## Zymomonas mobilis ZMO0888 – Resolvase domain protein

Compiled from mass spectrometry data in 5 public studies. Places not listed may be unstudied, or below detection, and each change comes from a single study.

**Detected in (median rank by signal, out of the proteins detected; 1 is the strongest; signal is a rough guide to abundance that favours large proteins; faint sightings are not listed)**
- cultured cells	#930 of 1500 (5 studies, 640 to 1000)

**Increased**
- cellobiose-adapted growth vs glucose growth, in cell pellets of Zymomonas mobilis ZM4 expressing Caulobacter crescentus glycosyl hydrolase GH3: 2-fold (n=3)
- sucrose-adapted growth vs glucose growth, in cell pellets of Zymomonas mobilis ZM4 expressing Caulobacter crescentus glycosyl hydrolase GH3: 1.8-fold (n=3)
- 0.3 M ethanol vs untreated minimal medium, in Zymomonas mobilis ZM4 cultures grown anaerobically: 2.3-fold (n=3)
- 0.6 M ethanol vs untreated minimal medium, in Zymomonas mobilis ZM4 cultures grown anaerobically: 2.4-fold (n=3)
- 0.8 M ethanol vs untreated minimal medium, in Zymomonas mobilis ZM4 cultures grown anaerobically: 2.4-fold (n=3)